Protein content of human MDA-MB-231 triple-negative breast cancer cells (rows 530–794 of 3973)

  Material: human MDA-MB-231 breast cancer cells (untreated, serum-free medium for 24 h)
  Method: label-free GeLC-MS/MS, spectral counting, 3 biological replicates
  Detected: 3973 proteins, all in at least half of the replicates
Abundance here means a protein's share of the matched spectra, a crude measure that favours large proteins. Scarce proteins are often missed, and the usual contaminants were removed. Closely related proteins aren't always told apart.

530. CORO1B – Coronin-1B; 0.04%
531. UQCRC1 – Cytochrome b-c1 complex subunit 1, mitochondrial; 0.04%
532. SAFB2 – Scaffold attachment factor B2; 0.04%
533. THOP1 – Thimet oligopeptidase; 0.04%
534. ZFR – Zinc finger RNA-binding protein; 0.04%
535. PPP1CA – Serine/threonine-protein phosphatase PP1-alpha catalytic subunit; 0.04%
536. RPL17 – Large ribosomal subunit protein uL22; 0.04%
537. CDC5L – Cell division cycle 5-like protein; 0.04%
538. SAMHD1 – Deoxynucleoside triphosphate triphosphohydrolase SAMHD1; 0.04%
539. PGM2 – Phosphopentomutase; 0.04%
540. TXNRD1 – Thioredoxin reductase 1, cytoplasmic; 0.04%
541. AHNAK2 – Protein AHNAK2; 0.04%
542. PSMD6 – 26S proteasome non-ATPase regulatory subunit 6; 0.04%
543. ABCE1 – ATP-binding cassette sub-family E member 1; 0.039%
544. HK2 – Hexokinase-2; 0.039%
545. PSMA7/PSMA8 – Proteasome subunit alpha type-7; 0.039%
546. RAVER1 – Ribonucleoprotein PTB-binding 1; 0.039%
547. SNRPA1 – U2 small nuclear ribonucleoprotein A'; 0.039%
548. PAFAH1B1 – Platelet-activating factor acetylhydrolase IB subunit beta; 0.039%
549. TALDO1 – Transaldolase; 0.039%
550. USP9X – Ubiquitin carboxyl-terminal hydrolase 9X; 0.039%
551. RHOA – Transforming protein RhoA; 0.039%
552. RAB11B – Ras-related protein Rab-11B; 0.039%
553. PPP2CA – Serine/threonine-protein phosphatase 2A catalytic subunit alpha isoform; 0.039%
554. GSPT1/GSPT2 – Eukaryotic peptide chain release factor GTP-binding subunit ERF3A; 0.039%
555. HM13 – Signal peptide peptidase; 0.039%
556. NSF – Vesicle-fusing ATPase; 0.039%
557. EIF3E – Eukaryotic translation initiation factor 3 subunit E; 0.039%
558. ZC3HAV1 – Zinc finger CCCH-type antiviral protein 1; 0.039%
559. PREP – Prolyl endopeptidase; 0.038%
560. SPAG9 – C-Jun-amino-terminal kinase-interacting protein 4; 0.038%
561. RPL8 – Large ribosomal subunit protein uL2; 0.038%
562. RPL23A – Large ribosomal subunit protein uL23; 0.038%
563. RPS9 – Small ribosomal subunit protein uS4; 0.038%
564. CRK – Adapter molecule crk; 0.038%
565. HP1BP3 – Heterochromatin protein 1-binding protein 3; 0.038%
566. GLO1 – Lactoylglutathione lyase; 0.038%
567. TUBA1C – Tubulin alpha-1C chain; 0.038%
568. SLC25A11 – Mitochondrial 2-oxoglutarate/malate carrier protein; 0.038%
569. FUBP1 – Far upstream element-binding protein 1; 0.038%
570. PUF60 – Poly(U)-binding-splicing factor PUF60; 0.038%
571. DEK – Protein DEK; 0.038%
572. DYNC1LI1 – Cytoplasmic dynein 1 light intermediate chain 1; 0.038%
573. FUBP3 – Far upstream element-binding protein 3; 0.038%
574. PRPF19 – Pre-mRNA-processing factor 19; 0.038%
575. FUS – RNA-binding protein FUS; 0.038%
576. SLC2A1 – Solute carrier family 2, facilitated glucose transporter member 1; 0.038%
577. MDH1 – Malate dehydrogenase, cytoplasmic; 0.038%
578. PSMA1 – Proteasome subunit alpha type-1; 0.038%
579. LGALS3BP – Galectin-3-binding protein; 0.038%
580. FBL – rRNA 2'-O-methyltransferase fibrillarin; 0.038%
581. PRMT5 – Protein arginine N-methyltransferase 5; 0.038%
582. HSPA4L – Heat shock 70 kDa protein 4L; 0.038%
583. AGRN – Agrin; 0.038%
584. TNKS1BP1 – 182 kDa tankyrase-1-binding protein; 0.038%
585. MTA2 – Metastasis-associated protein MTA2; 0.038%
586. PLOD3 – Multifunctional procollagen lysine hydroxylase and glycosyltransferase LH3; 0.038%
587. SQOR – Sulfide:quinone oxidoreductase, mitochondrial; 0.037%
588. YWHAH – 14-3-3 protein eta; 0.037%
589. TUBB6 – Tubulin beta-6 chain; 0.037%
590. ALDH7A1 – Alpha-aminoadipic semialdehyde dehydrogenase; 0.037%
591. MYO18A – Unconventional myosin-XVIIIa; 0.037%
592. DLAT – Dihydrolipoyllysine-residue acetyltransferase component of pyruvate dehydrogenase complex, mitochondrial; 0.037%
593. LAMC1 – Laminin subunit gamma-1; 0.037%
594. H3C1/H3C15/H3-3A/… – Histone H3.1; 0.037%
595. HSP90AB2P – Putative heat shock protein HSP 90-beta 2; 0.037%
596. TNS3 – Tensin-3; 0.037%
597. SLC1A5 – Neutral amino acid transporter B(0); 0.037%
598. ALDH18A1 – Delta-1-pyrroline-5-carboxylate synthase; 0.037%
599. TOP2B – DNA topoisomerase 2-beta; 0.037%
600. ATP6V1A – V-type proton ATPase catalytic subunit A; 0.037%
601. EIF3I – Eukaryotic translation initiation factor 3 subunit I; 0.037%
602. PHB2 – Prohibitin-2; 0.036%
603. ZYX – Zyxin; 0.036%
604. NRDC – Nardilysin; 0.036%
605. ELAVL1/ELAVL2/ELAVL4 – ELAV-like protein 1; 0.036%
606. GOLGB1/CGAS – Golgin subfamily B member 1; 0.036%
607. PDLIM1 – PDZ and LIM domain protein 1; 0.036%
608. ACSS2 – Acetyl-coenzyme A synthetase, cytoplasmic; 0.036%
609. EIF3G – Eukaryotic translation initiation factor 3 subunit G; 0.036%
610. DDX42 – ATP-dependent RNA helicase DDX42; 0.036%
611. PSAT1 – Phosphoserine aminotransferase; 0.036%
612. PSMD13 – 26S proteasome non-ATPase regulatory subunit 13; 0.036%
613. RPS5 – Small ribosomal subunit protein uS7; 0.036%
614. EIF4A3 – Eukaryotic initiation factor 4A-III; 0.036%
615. RCC2 – Protein RCC2; 0.036%
616. PFAS – Phosphoribosylformylglycinamidine synthase; 0.036%
617. EFHD2 – EF-hand domain-containing protein D2; 0.036%
618. UBE2N – Ubiquitin-conjugating enzyme E2 N; 0.036%
619. XPOT – Exportin-T; 0.036%
620. PTPN23 – Tyrosine-protein phosphatase non-receptor type 23; 0.036%
621. FDPS – Farnesyl pyrophosphate synthase; 0.035%
622. RAB6A – Ras-related protein Rab-6A; 0.035%
623. SMCHD1 – Structural maintenance of chromosomes flexible hinge domain-containing protein 1; 0.035%
624. RPL10/RPL10L – Large ribosomal subunit protein uL16; 0.035%
625. UQCRC2 – Cytochrome b-c1 complex subunit 2, mitochondrial; 0.035%
626. PSMA5 – Proteasome subunit alpha type-5; 0.035%
627. JUP – Junction plakoglobin; 0.035%
628. PPP1R12A – Protein phosphatase 1 regulatory subunit 12A; 0.035%
629. C1QBP – Complement component 1 Q subcomponent-binding protein, mitochondrial; 0.035%
630. NNT – NAD(P) transhydrogenase, mitochondrial; 0.035%
631. ECHS1 – Enoyl-CoA hydratase, mitochondrial; 0.035%
632. MARCKS – Myristoylated alanine-rich C-kinase substrate; 0.035%
633. ALDOC – Fructose-bisphosphate aldolase C; 0.035%
634. CD44 – CD44 antigen; 0.035%
635. DBN1 – Drebrin; 0.035%
636. ADAR – Double-stranded RNA-specific adenosine deaminase; 0.035%
637. NUDT5 – ADP-sugar pyrophosphatase; 0.035%
638. RIGI – Antiviral innate immune response receptor RIG-I; 0.035%
639. HNRNPH3 – Heterogeneous nuclear ribonucleoprotein H3; 0.035%
640. NUP153 – Nuclear pore complex protein Nup153; 0.035%
641. SNRNP70 – U1 small nuclear ribonucleoprotein 70 kDa; 0.035%
642. PPM1G – Protein phosphatase 1G; 0.035%
643. SEPTIN11 – Septin-11; 0.035%
644. OPA1 – Dynamin-like GTPase OPA1, mitochondrial; 0.034%
645. PLOD2 – Procollagen-lysine,2-oxoglutarate 5-dioxygenase 2; 0.034%
646. BAG6 – Large proline-rich protein BAG6; 0.034%
647. GMPS – GMP synthase [glutamine-hydrolyzing]; 0.034%
648. RBM25 – RNA-binding protein 25; 0.034%
649. RPS12 – Small ribosomal subunit protein eS12; 0.034%
650. DLD – Dihydrolipoyl dehydrogenase, mitochondrial; 0.034%
651. SLC25A6 – ADP/ATP translocase 3; 0.034%
652. XRN2 – 5'-3' exoribonuclease 2; 0.034%
653. PDS5A – Sister chromatid cohesion protein PDS5 homolog A; 0.034%
654. TMED10 – Transmembrane emp24 domain-containing protein 10; 0.034%
655. HARS1 – Histidine--tRNA ligase, cytoplasmic; 0.034%
656. P3H1 – Prolyl 3-hydroxylase 1; 0.034%
657. AHSA1 – Activator of 90 kDa heat shock protein ATPase homolog 1; 0.034%
658. STMN1 – Stathmin; 0.034%
659. ENO2 – Gamma-enolase; 0.034%
660. MYO1B – Unconventional myosin-Ib; 0.033%
661. IFIT3 – Interferon-induced protein with tetratricopeptide repeats 3; 0.033%
662. LRRC47 – Leucine-rich repeat-containing protein 47; 0.033%
663. GPD2 – Glycerol-3-phosphate dehydrogenase, mitochondrial; 0.033%
664. PABPC4/PABPC4L – Polyadenylate-binding protein 4; 0.033%
665. POTEE/POTEKP – POTE ankyrin domain family member E; 0.033%
666. METAP2 – Methionine aminopeptidase 2; 0.033%
667. PSMA3 – Proteasome subunit alpha type-3; 0.033%
668. ACTR1A – Alpha-centractin; 0.033%
669. ANP32A/ANP32D/ANP32CP – Acidic leucine-rich nuclear phosphoprotein 32 family member A; 0.033%
670. MSH6 – DNA mismatch repair protein Msh6; 0.033%
671. SEC23A – Protein transport protein Sec23A; 0.033%
672. DCTN2 – Dynactin subunit 2; 0.033%
673. TXN – Thioredoxin; 0.033%
674. SERBP1 – SERPINE1 mRNA-binding protein 1; 0.033%
675. SLC16A3 – Monocarboxylate transporter 4; 0.033%
676. IPO9 – Importin-9; 0.033%
677. TPT1 – Translationally-controlled tumor protein; 0.033%
678. ATL3 – Atlastin-3; 0.033%
679. PAPSS2 – Bifunctional 3'-phosphoadenosine 5'-phosphosulfate synthase 2; 0.033%
680. DTYMK – Thymidylate kinase; 0.033%
681. PTGES3 – Prostaglandin E synthase 3; 0.032%
682. LGALS3 – Galectin-3; 0.032%
683. TUBB3 – Tubulin beta-3 chain; 0.032%
684. EIF3M – Eukaryotic translation initiation factor 3 subunit M; 0.032%
685. TXNL1 – Thioredoxin-like protein 1; 0.032%
686. LRRFIP1 – Leucine-rich repeat flightless-interacting protein 1; 0.032%
687. SSB – Lupus La protein; 0.032%
688. XPO5 – Exportin-5; 0.032%
689. OSBPL8 – Oxysterol-binding protein-related protein 8; 0.032%
690. RPL30 – Large ribosomal subunit protein eL30; 0.032%
691. ALYREF – THO complex subunit 4; 0.032%
692. RPL27A – Large ribosomal subunit protein uL15; 0.032%
693. DOCK7 – Dedicator of cytokinesis protein 7; 0.032%
694. EXOSC10 – Exosome complex component 10; 0.032%
695. PSMA4 – Proteasome subunit alpha type-4; 0.032%
696. TRAP1 – Heat shock protein 75 kDa, mitochondrial; 0.032%
697. BSG – Basigin; 0.032%
698. APEH – Acylamino-acid-releasing enzyme; 0.032%
699. CAPRIN1 – Caprin-1; 0.032%
700. PSMD5 – 26S proteasome non-ATPase regulatory subunit 5; 0.032%
701. AP3B1/AP3B2 – AP-3 complex subunit beta-1; 0.032%
702. HMGB2 – High mobility group protein B2; 0.031%
703. ACSL5 – Long-chain-fatty-acid--CoA ligase 5; 0.031%
704. LSS – Lanosterol synthase; 0.031%
705. SFN – 14-3-3 protein sigma; 0.031%
706. ADSS2 – Adenylosuccinate synthetase isozyme 2; 0.031%
707. PARP4 – Protein mono-ADP-ribosyltransferase PARP4; 0.031%
708. NUP98 – Nuclear pore complex protein Nup98-Nup96; 0.031%
709. AP2A2 – AP-2 complex subunit alpha-2; 0.031%
710. SNRPB/SNRPN – Small nuclear ribonucleoprotein-associated proteins B and B'; 0.031%
711. PSPC1 – Paraspeckle component 1; 0.031%
712. CYC1 – Cytochrome c1, heme protein, mitochondrial; 0.031%
713. CUL1 – Cullin-1; 0.031%
714. ROCK2 – Rho-associated protein kinase 2; 0.031%
715. PTPN1 – Tyrosine-protein phosphatase non-receptor type 1; 0.031%
716. COTL1 – Coactosin-like protein; 0.031%
717. RAB2A – Ras-related protein Rab-2A; 0.031%
718. PRDX4 – Peroxiredoxin-4; 0.031%
719. CUL4B – Cullin-4B; 0.031%
720. PRDX5 – Peroxiredoxin-5, mitochondrial; 0.031%
721. EIF4H – Eukaryotic translation initiation factor 4H; 0.031%
722. PXN – Paxillin; 0.031%
723. ALDH2 – Aldehyde dehydrogenase, mitochondrial; 0.031%
724. MSH2 – DNA mismatch repair protein Msh2; 0.031%
725. IFIT1/IFIT1B – Antiviral innate immune response effector IFIT1; 0.031%
726. SRRT – Serrate RNA effector molecule homolog; 0.031%
727. RAD50 – DNA repair protein RAD50; 0.031%
728. ARHGEF2/RGPD1/RGPD2/… – Rho guanine nucleotide exchange factor 2; 0.03%
729. TXLNA – Alpha-taxilin; 0.03%
730. EIF6 – Eukaryotic translation initiation factor 6; 0.03%
731. PXDN – Peroxidasin homolog; 0.03%
732. FEN1 – Flap endonuclease 1; 0.03%
733. MMS19 – MMS19 nucleotide excision repair protein homolog; 0.03%
734. RAB5C – Ras-related protein Rab-5C; 0.03%
735. FN1 – Fibronectin; 0.03%
736. LIMA1 – LIM domain and actin-binding protein 1; 0.03%
737. CMPK1 – UMP-CMP kinase; 0.03%
738. SRSF3 – Serine/arginine-rich splicing factor 3; 0.03%
739. OTUB1 – Ubiquitin thioesterase OTUB1; 0.03%
740. VDAC3 – Non-selective voltage-gated ion channel VDAC3; 0.03%
741. PNPT1 – Polyribonucleotide nucleotidyltransferase 1, mitochondrial; 0.03%
742. MPRIP – Myosin phosphatase Rho-interacting protein; 0.03%
743. NACA – Nascent polypeptide-associated complex subunit alpha, muscle-specific form; 0.03%
744. RTCB – RNA-splicing ligase RtcB homolog; 0.03%
745. DSTN – Destrin; 0.03%
746. HNRNPA0 – Heterogeneous nuclear ribonucleoprotein A0; 0.03%
747. MCM2 – DNA replication licensing factor MCM2; 0.03%
748. FARSB – Phenylalanine--tRNA ligase beta subunit; 0.029%
749. SUGT1 – Protein SGT1 homolog; 0.029%
750. CNN2 – Calponin-2; 0.029%
751. ASPH – Aspartyl/asparaginyl beta-hydroxylase; 0.029%
752. HMGCS1/HMGCS2 – Hydroxymethylglutaryl-CoA synthase, cytoplasmic; 0.029%
753. RPRD1B – Regulation of nuclear pre-mRNA domain-containing protein 1B; 0.029%
754. PLOD1 – Procollagen-lysine,2-oxoglutarate 5-dioxygenase 1; 0.029%
755. NUP205 – Nuclear pore complex protein Nup205; 0.029%
756. IDE – Insulin-degrading enzyme; 0.029%
757. PDLIM7 – PDZ and LIM domain protein 7; 0.029%
758. CALU – Calumenin; 0.029%
759. HSD17B12 – Very-long-chain 3-oxoacyl-CoA reductase; 0.029%
760. IGF2BP2 – Insulin-like growth factor 2 mRNA-binding protein 2; 0.029%
761. NRP1 – Neuropilin-1; 0.029%
762. DLST – Dihydrolipoyllysine-residue succinyltransferase component of 2-oxoglutarate dehydrogenase complex, mitochondrial; 0.029%
763. TMED9 – Transmembrane emp24 domain-containing protein 9; 0.029%
764. ANXA7 – Annexin A7; 0.029%
765. SEC23B – Protein transport protein Sec23B; 0.029%
766. RANBP1 – Ran-specific GTPase-activating protein; 0.029%
767. EIF2S2 – Eukaryotic translation initiation factor 2 subunit 2; 0.029%
768. CSPG4 – Chondroitin sulfate proteoglycan 4; 0.029%
769. NOMO2/NOMO3/NOMO1 – BOS complex subunit NOMO2; 0.029%
770. ADGRE5/ADGRE2 – Adhesion G protein-coupled receptor E5; 0.029%
771. CUL3 – Cullin-3; 0.029%
772. SBDS – Ribosome maturation protein SBDS; 0.029%
773. RPL23 – Large ribosomal subunit protein uL14; 0.029%
774. SCFD1 – Sec1 family domain-containing protein 1; 0.029%
775. STK10 – Serine/threonine-protein kinase 10; 0.029%
776. SRSF9 – Serine/arginine-rich splicing factor 9; 0.029%
777. HNRNPAB – Heterogeneous nuclear ribonucleoprotein A/B; 0.029%
778. OSBP/OSBP2 – Oxysterol-binding protein 1; 0.029%
779. MAP2K2 – Dual specificity mitogen-activated protein kinase kinase 2; 0.029%
780. PSMB1 – Proteasome subunit beta type-1; 0.029%
781. CALD1 – Caldesmon; 0.029%
782. DDOST – Dolichyl-diphosphooligosaccharide--protein glycosyltransferase 48 kDa subunit; 0.029%
783. CLIP1 – CAP-Gly domain-containing linker protein 1; 0.029%
784. POLR2B – DNA-directed RNA polymerase II subunit RPB2; 0.029%
785. XPNPEP1 – Xaa-Pro aminopeptidase 1; 0.029%
786. PSMD8 – 26S proteasome non-ATPase regulatory subunit 8; 0.029%
787. SCP2 – Sterol carrier protein 2; 0.029%
788. ATP1B1 – Sodium/potassium-transporting ATPase subunit beta-1; 0.028%
789. SEC16A – Protein transport protein Sec16A; 0.028%
790. HADHB – Trifunctional enzyme subunit beta, mitochondrial; 0.028%
791. RTRAF – RNA transcription, translation and transport factor protein; 0.028%
792. ACOT7/ACOT7L – Cytosolic acyl coenzyme A thioester hydrolase; 0.028%
793. COPS4 – COP9 signalosome complex subunit 4; 0.028%
794. RAP1GDS1 – Rap1 GTPase-GDP dissociation stimulator 1; 0.028%